== Mytilus galloprovincialis MGAL_10B047468 Eukaryotic translation initiation factor 3 subunit A ==

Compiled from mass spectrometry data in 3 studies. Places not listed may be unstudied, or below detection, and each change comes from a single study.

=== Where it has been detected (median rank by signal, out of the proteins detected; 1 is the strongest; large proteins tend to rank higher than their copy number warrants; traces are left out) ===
• oocytes	#100 of 2700 (1 study)
• gill	#220 of 3600 (1 study)
• hemocytes	#260 of 1100 (1 study)